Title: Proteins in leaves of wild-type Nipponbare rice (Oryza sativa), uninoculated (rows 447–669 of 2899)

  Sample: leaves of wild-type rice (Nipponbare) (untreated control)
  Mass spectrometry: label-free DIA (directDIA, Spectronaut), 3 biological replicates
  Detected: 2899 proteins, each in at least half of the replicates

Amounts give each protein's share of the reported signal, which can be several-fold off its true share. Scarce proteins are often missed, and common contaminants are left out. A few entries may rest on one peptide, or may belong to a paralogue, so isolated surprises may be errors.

Protein disulfide isomerase-like 5-2 (PDIL5-2) [Q0JD42]: 270 ppm; Beta-fructofuranosidase, insoluble isoenzyme 1 (CIN1) [Q0E0P0]: 270 ppm; Putative 12-oxophytodienoate reductase 4 (OPR4) [Q69TH8]: 270 ppm; Phospho-2-dehydro-3-deoxyheptonate aldolase 1, chloroplastic (DAHPS1) [Q75LR2]: 270 ppm; Ribosomal protein L19 (LOC_Os03g38260): 260 ppm; PHD finger protein ALFIN-LIKE 8 (Os11g0244800) [Q2R837]: 260 ppm; Chloroplast chaperonin 10, putative, expressed (LOC_Os10g41710): 260 ppm; E1 ubiquitin-activating enzyme (LOC_Os11g01510): 260 ppm; Monothiol glutaredoxin-S12, chloroplastic (GRXS12) [Q2QX01]: 260 ppm; Malvidin galactosylase UGT88C3 (UGT88C3) [A3BK75]: 260 ppm; Flavonoid 3'-monooxygenase CYP75B4 (CYP75B4) [Q8LM92]: 260 ppm; ATP synthase subunit beta, mitochondrial (ATPB) [Q01859]: 260 ppm; ATP-citrate synthase alpha chain protein 2 (ACLA-2) [Q2QZ86]: 260 ppm; Ribosomal protein L19 (LOC_Os03g21940): 260 ppm; Dolichyl-diphosphooligosaccharide--protein glycosyltransferase 48 kDa subunit (OST48) [Q6ZLK0]: 260 ppm; Expansin-A4 (EXPA4) [Q0DHB7]: 250 ppm; Os03g0323900 protein (LOC_Os03g20760): 250 ppm; Os10g0470900 protein (LOC_Os10g33230): 250 ppm; Non-specific lipid-transfer protein (LOC_Os11g02400): 250 ppm; Aquaporin PIP1-1 (PIP1-1) [Q6EU94]: 250 ppm; ATP-dependent Clp protease proteolytic subunit (LOC_Os03g19510): 250 ppm; DnaJ protein, putative, expressed (LOC_Os03g57340): 250 ppm; Glutamate decarboxylase (LOC_Os03g51080): 250 ppm; Allene oxide cyclase, chloroplastic (AOC) [Q75KD7]: 250 ppm; Sucrose transport protein SUT2 (SUT2) [Q0ILJ3]: 250 ppm; Amidohydrolase family protein, expressed (LOC_Os12g28270): 250 ppm.
CCT-theta (LOC_Os03g59020): 250 ppm; Adenylosuccinate lyase (LOC_Os03g19930): 250 ppm; sulfate adenylyltransferase (LOC_Os03g53230): 250 ppm; Actin-7 (ACT7) [P0C540]: 250 ppm; non-specific protein-tyrosine kinase (LOC_Os03g62700): 250 ppm; Ornithine aminotransferase, mitochondrial (OAT) [Q10G56]: 250 ppm; Expressed protein (LOC_Os03g40920): 250 ppm; Oryzain beta chain (Os04g0670200) [P25777]: 250 ppm; Glutathione reductase, cytosolic (GRC2) [P48642]: 250 ppm; Maf family protein, putative, expressed (LOC_Os03g12810): 250 ppm; Os12g0145100 protein (LOC_Os12g05050): 240 ppm; Os10g0101200 protein (LOC_Os10g01134): 240 ppm; Os03g0170500 protein (LOC_Os03g07440): 240 ppm; aspartate-semialdehyde dehydrogenase (LOC_Os03g55280): 240 ppm; Glucose-6-phosphate isomerase, cytosolic B (Os06g0256500) [P42863]: 240 ppm; Peptide methionine sulfoxide reductase B3, chloroplastic (MSRB3) [Q6AUK5]: 240 ppm; ATP phosphoribosyltransferase, chloroplastic (Os03g0134300) [Q10S55]: 240 ppm; Isoflavone reductase, putative, expressed (LOC_Os12g16410): 240 ppm; Monodehydroascorbate reductase 5, chlorplastic (MDAR5) [Q84PW3]: 240 ppm; Chitinase 4 (Cht4) [O04138]: 240 ppm; Obg-like ATPase 1 (YCHF1) [Q6Z1J6]: 240 ppm; ADP-glucose pyrophosphorylase family protein, putative, expressed (LOC_Os03g11050): 240 ppm; Beta-galactosidase 6 (Os03g0255100) [Q10NX8]: 240 ppm; Malonyl CoA-acyl carrier protein transacylase containing protein, expressed (LOC_Os03g18590): 240 ppm; phosphoribosylformylglycinamidine cyclo-ligase (LOC_Os03g61600): 240 ppm; Superoxide dismutase [Cu-Zn] 1 (SODCC1) [Q0DRV6]: 240 ppm.
Cytochrome P450 family protein, expressed (LOC_Os10g23180): 240 ppm; Magnesium-chelatase subunit ChlD, chloroplastic (CHLD) [Q6ATS0]: 240 ppm; Probable nucleoredoxin 1-1 (Os03g0405500) [Q7Y0E8]: 230 ppm; Histone H3.2 (Os01g0866200/H3) [Q2RAD9]: 230 ppm; Transmembrane 9 superfamily member (LOC_Os03g13380): 230 ppm; NPL4-like protein (Os01g0377700) [Q9AS33]: 230 ppm; 60S ribosomal protein L27 (LOC_Os10g41470): 230 ppm; Small ribosomal subunit protein eS1 (RPS3A) [P49397]: 230 ppm; Very-long-chain (3R)-3-hydroxyacyl-CoA dehydratase PASTICCINO 2B (PAS2B/PAS2A) [Q5ZEJ0]: 230 ppm; Cell division cycle protein 48, putative, expressed (LOC_Os03g05730): 230 ppm; Oxygen-evolving enhancer protein 3, chloroplastic (Os07g0544800) [Q0D5P8]: 230 ppm; Os12g0555200 protein (LOC_Os12g36850): 230 ppm; Os12g0564400 protein (LOC_Os12g37710): 230 ppm; Protein TIC 62, chloroplastic (TIC62) [Q10A77]: 230 ppm; 14-3-3-like protein GF14-C (GF14C) [Q6ZKC0]: 230 ppm; Translocase of chloroplast 34, putative, expressed (LOC_Os03g13730): 230 ppm; Oxidoreductase family, NAD-binding Rossmann fold containing protein, expressed (LOC_Os10g26390): 230 ppm; 2-isopropylmalate synthase (LOC_Os11g04670): 230 ppm; Oxidoreductase, 2OG-Fe oxygenase family protein, expressed (LOC_Os03g32470): 220 ppm; Calreticulin (CRO1) [Q9SLY8]: 220 ppm; Monothiol glutaredoxin-S11 (GRXS11) [Q0IWL9]: 220 ppm; DEAD-box ATP-dependent RNA helicase 52B (PL10B) [Q6Z4K6]: 220 ppm; Eukaryotic aspartyl protease family protein, expressed (LOC_Os12g39360): 220 ppm; Serpin-ZXB (Os03g0610800) [Q10GX0]: 220 ppm; SWIB/MDM2 domain containing protein, expressed (LOC_Os12g32280): 220 ppm; Dirigent protein (LOC_Os11g10870): 220 ppm.
Expressed protein (LOC_Os03g60740): 220 ppm; 26S proteasome regulatory subunit 4 homolog (TBP2) [P46466]: 220 ppm; Oxaloacetate tautomerase FAHD2, mitochondrial (FAHD2) [Q10B63]: 220 ppm; Phosphoglycerate mutase family protein, expressed (LOC_Os11g05260): 220 ppm; 39 kDa EF-Hand containing protein, putative, expressed (LOC_Os03g14590): 210 ppm; riboflavin kinase (LOC_Os10g32730): 210 ppm; methionine--tRNA ligase (LOC_Os10g26050): 210 ppm; 60S ribosomal protein L13a-2, putative, expressed (LOC_Os03g54890): 210 ppm; Eukaryotic initiation factor 4A-III homolog A (EIF4A3A/EIF4A3B) [Q5VNM3]: 210 ppm; Alpha-mannosidase (LOC_Os10g05069): 210 ppm; Leucine Rich Repeat family protein, expressed (LOC_Os03g12250): 210 ppm; Sucrose synthase 6 (SUS6) [Q6K973]: 210 ppm; Serine/threonine-protein phosphatase PP2A-1 catalytic subunit (PP2A1) [Q0DBD3]: 210 ppm; 7-hydroxymethyl chlorophyll a reductase, chloroplastic (HCAR) [Q7XTG7]: 210 ppm; Probable cinnamyl alcohol dehydrogenase 1 (CAD1) [Q8H859]: 210 ppm; Coatomer subunit gamma-1 (Os03g0227000) [Q8H852]: 210 ppm; Eukaryotic translation initiation factor 3 subunit K (TIF3K1) [Q94HF1]: 210 ppm; Large ribosomal subunit protein uL6 (RPL9) [P49210]: 210 ppm; Hypersensitive-induced response protein 1 (HIR1) [Q6ZIV7]: 210 ppm; Probable N-acetyl-gamma-glutamyl-phosphate reductase, chloroplastic (Os03g0617900) [Q6AV34]: 210 ppm; Triose phosphate/phosphate translocator TPT, chloroplastic (TPT) [Q9FTT3]: 210 ppm; Expressed protein (LOC_Os03g51950): 210 ppm; CHCH domain containing protein, expressed (LOC_Os03g48080): 210 ppm; Protein TOC75, chloroplastic (TOC75) [Q84Q83]: 210 ppm; AP-2 complex subunit alpha (LOC_Os03g02150): 210 ppm; Phototropin-2 (PHOT2) [Q9ST27]: 210 ppm.
Acetolactate synthase, small subunit, putative (LOC_Os11g14950): 210 ppm; Prolyl carboxypeptidase like protein, putative, expressed (LOC_Os10g36780): 210 ppm; E1 ubiquitin-activating enzyme (LOC_Os12g01520): 200 ppm; hydroxyacylglutathione hydrolase (LOC_Os03g21460): 200 ppm; carotenoid 9,10-dioxygenase (LOC_Os12g44310): 200 ppm; HAD superfamily hydrolase, 5'-Nucleotidase containing protein, expressed (LOC_Os03g56310): 200 ppm; Pre-mRNA-processing factor 19 (PRP19) [Q9AV81]: 200 ppm; NAD dependent epimerase/dehydratase family protein, expressed (LOC_Os10g31780): 200 ppm; Protein disulfide isomerase-like 2-1 (PDIL2-1) [Q75M08]: 200 ppm; Mitogen-activated protein kinase 1 (MPK1) [Q84UI5]: 200 ppm; Expressed protein (LOC_Os03g59300): 200 ppm; Probable voltage-gated potassium channel subunit beta (KOB1) [Q40648]: 200 ppm; Homeobox protein knotted-1-like 11 (HOS59) [Q94LW4]: 200 ppm; Mitochondrial outer membrane protein porin 1 (VDAC1) [Q6K548]: 200 ppm; 1-deoxy-D-xylulose-5-phosphate synthase 1, chloroplastic (CLA1) [O22567]: 200 ppm; Glucose-6-phosphate 1-dehydrogenase (LOC_Os03g29950): 200 ppm; Nicotinate N-methyltransferase 1 (NANMT1) [Q6K9X3]: 200 ppm; Probable polyribonucleotide nucleotidyltransferase 1, chloroplastic (PNP1) [Q69LE7]: 200 ppm; Chaperonin (LOC_Os03g04970): 200 ppm; Acetyl-CoA carboxylase 1 (ACC1) [Q8S6N5]: 200 ppm; Beta-glucosidase 27 (BGLU27) [Q84YK7]: 200 ppm; Leucine aminopeptidase (LKHA4) [Q84TA3]: 200 ppm; 60S ribosomal protein L27a-3, putative, expressed (LOC_Os03g29460): 200 ppm; Fasciclin-like arabinogalactan protein 8, putative, expressed (LOC_Os03g03600): 200 ppm; Expressed protein (LOC_Os03g12560): 200 ppm; Retrotransposon protein, putative, Ty1-copia subclass (LOC_Os03g64080): 200 ppm.
Probable adenylate kinase 5, chloroplastic (Os08g0288200) [Q0J6P7]: 200 ppm; EF hand family protein, expressed (LOC_Os03g29770): 200 ppm; Protein DETOXIFICATION (LOC_Os03g37640): 200 ppm; Fiber protein Fb19, putative, expressed (LOC_Os12g36640): 190 ppm; 12-oxophytodienoate reductase 7 (OPR7) [Q6Z965]: 190 ppm; Cyanate hydratase (CYN) [Q9FWK4]: 190 ppm; fumarate hydratase (LOC_Os03g21950): 190 ppm; Expressed protein (LOC_Os11g13750): 190 ppm; Probable glutathione S-transferase DHAR2, chloroplastic (DHAR2) [Q67UK9]: 190 ppm; Probable NADPH:quinone oxidoreductase 1 (Os01g0953600) [Q941Z0]: 190 ppm; Villin-2 (VLN2) [Q10L71]: 190 ppm; Tubulin beta-2 chain (TUBB2) [Q8H7U1]: 190 ppm; Probable aldo-keto reductase 1 (Os04g0337500) [Q0JE32]: 190 ppm; Glutamate dehydrogenase 2, mitochondrial (GDH2) [Q33E23]: 190 ppm; Cinnamyl alcohol dehydrogenase 2 (CAD2) [Q6ZHS4]: 190 ppm; 4-coumarate--CoA ligase 4 (4CL4) [Q67W82]: 190 ppm; Beta-glucosidase 7 (BGLU7) [Q75I93]: 190 ppm; Hydroxyproline-rich glycoprotein family protein, putative, expressed (LOC_Os10g35250): 190 ppm; V-type proton ATPase subunit a (LOC_Os10g10500): 190 ppm; Harpin-induced protein 1 containing protein, expressed (LOC_Os03g62010): 190 ppm; non-reducing end alpha-L-arabinofuranosidase (LOC_Os12g03470): 190 ppm; Fe-S cluster assembly factor HCF101, chloroplastic (HCF101) [Q0JJS8]: 190 ppm; Expansin-B4 (EXPB4) [Q94LR4]: 190 ppm; CMV 1a interacting protein 1, putative, expressed (LOC_Os10g10180): 190 ppm; Citrate synthase (LOC_Os11g33240): 190 ppm; Transthyretin family protein, expressed (LOC_Os03g27320): 190 ppm.
Delta(24)-sterol reductase (LOC_Os10g25780): 180 ppm; PHD finger protein ALFIN-LIKE 7 (Os02g0564100) [Q6Z7F4]: 180 ppm; glutathione transferase (LOC_Os10g38489): 180 ppm; KH domain-containing protein, putative, expressed (LOC_Os10g41440): 180 ppm; Beta-adaptin-like protein (LOC_Os03g23950): 180 ppm; glucan endo-1,3-beta-D-glucosidase (LOC_Os03g51240): 180 ppm; Thioredoxin-like protein CDSP32, chloroplastic (CDSP32) [Q84NN4]: 180 ppm; DNA polymerase delta catalytic subunit (POLD1) [Q9LRE6]: 180 ppm; ETC complex I subunit conserved region family protein, expressed (LOC_Os03g19890): 180 ppm; Acetylserotonin O-methyltransferase 1 (ASMT1) [Q6EPG8]: 180 ppm; Peroxidase (LOC_Os03g55410): 180 ppm; ER membrane protein complex subunit 4 (LOC_Os03g24580): 180 ppm; Chalcone-flavonone isomerase family protein (LOC_Os12g02370): 180 ppm; Nicotianamine aminotransferase 1 (NAAT1) [A0A0P0VI36]: 180 ppm; CbbY protein, putative, expressed (LOC_Os12g43520): 180 ppm; serine--tRNA ligase (LOC_Os03g10190): 180 ppm; Peroxiredoxin-2E-1, chloroplastic (PRXIIE-1) [Q69TY4]: 180 ppm; Serine/threonine-protein kinase SAPK5 (SAPK5) [Q7XKA8]: 180 ppm; signal-recognition-particle GTPase (LOC_Os11g05556): 180 ppm; von Willebrand factor type A domain containing protein, expressed (LOC_Os03g29350): 180 ppm; Phospholipase A1-II 5 (Os01g0710700) [Q5NAI4]: 180 ppm; Pyruvate kinase (LOC_Os10g42100): 180 ppm; Ricin B-like lectin R40G2 (R40G2) [Q6Z4N6]: 180 ppm; Protein argonaute 1A (AGO1A) [Q6EU14]: 180 ppm; ES43, putative, expressed (LOC_Os03g58530): 180 ppm; Probable alpha-glucosidase Os06g0675700 (Os06g0675700) [Q653V7]: 180 ppm.
protein-synthesizing GTPase (LOC_Os12g07740): 180 ppm; Sucrose synthase 5 (SUS5) [H6TFZ4]: 170 ppm; Probable cellulose synthase A catalytic subunit 1 [UDP-forming] (CESA1) [Q6AT26]: 170 ppm; Expansin-B3 (EXPB3) [Q336T5]: 170 ppm; Germin-like protein 2-4 (Os02g0532500) [Q6ESF0]: 170 ppm; Cucumisin-like serine protease, putative, expressed (LOC_Os03g40830): 170 ppm; Protein disulfide isomerase-like 2-3 (PDIL2-3) [Q67UF5]: 170 ppm; NADP-dependent oxidoreductase P2, putative, expressed (LOC_Os12g12580): 170 ppm; Phosphopantothenate--cysteine ligase 2 (Os08g0176100) [Q0J7N5]: 170 ppm; Beta-glucosidase 8 (BGLU8) [Q75I94]: 170 ppm; Plastid-lipid associated protein PAP, putative, expressed (LOC_Os03g49720): 170 ppm; Acireductone dioxygenase 2 (ARD2) [Q10RE5]: 170 ppm; Gamma-aminobutyrate transaminase 1, mitochondrial (OSL2) [Q7XN11]: 170 ppm; Large ribosomal subunit protein eL8z (RPL7A-1/RPL7A-2) [P35685]: 170 ppm; Os12g0555500 protein (LOC_Os12g36880): 170 ppm; Hydrolase, carbon-nitrogen family protein, expressed (LOC_Os03g07910): 170 ppm; Pyruvate dehydrogenase E1 component subunit alpha-3, chloroplastic (Os04g0119400) [Q7XTJ3]: 170 ppm; Expressed protein (LOC_Os03g64400): 170 ppm; IAA-amino acid hydrolase ILR1-like 1 (ILL1) [Q8S9S4]: 170 ppm; Associated with HOX family protein, expressed (LOC_Os03g47740): 170 ppm; Inositol-3-phosphate synthase 1 (RINO1) [O64437]: 170 ppm; Nucleolin 1 (Os08g0192900) [Q6Z1C0]: 170 ppm; phenylalanine--tRNA ligase (LOC_Os12g34860): 170 ppm; Protein disulfide isomerase-like 2-2 (PDIL2-2) [Q942L2]: 170 ppm; Methylcrotonoyl-CoA carboxylase subunit alpha, mitochondrial (MCCA) [Q2QMG2]: 170 ppm; Os12g0583500 protein (LOC_Os12g39380): 170 ppm.
Secretory carrier-associated membrane protein 3 (SCAMP3) [Q60EA5]: 170 ppm; Homoserine dehydrogenase (LOC_Os11g03470): 170 ppm; non-specific serine/threonine protein kinase (LOC_Os03g04050): 170 ppm; non-reducing end alpha-L-arabinofuranosidase (LOC_Os11g03730): 170 ppm; Aldehyde dehydrogenase (LOC_Os11g08300): 170 ppm; Putative coatomer subunit beta'-3 (Os02g0209000) [Q6H8D6]: 170 ppm; Jacalin-like lectin domain containing protein, expressed (LOC_Os03g28160): 170 ppm; RNA-binding protein Y14A (Y14A) [B7FAL5]: 170 ppm; Serine/threonine-protein kinase SAPK2 (SAPK2) [Q0D4J7]: 170 ppm; Probable homogentisate phytyltransferase 2, chloroplastic (HPT2) [Q0D576]: 170 ppm; Coatomer subunit beta-1 (Os11g0174000) [Q53PC7]: 170 ppm; UDP-glycosyltransferase CGT (CGT) [Q5VMI0]: 170 ppm; Homeodomain protein JUBEL1, putative, expressed (LOC_Os03g52239): 170 ppm; Auxin-induced protein PCNT115, putative, expressed (LOC_Os10g28320): 170 ppm; Eukaryotic peptide chain release factor subunit 1-2, putative, expressed (LOC_Os03g49580): 170 ppm.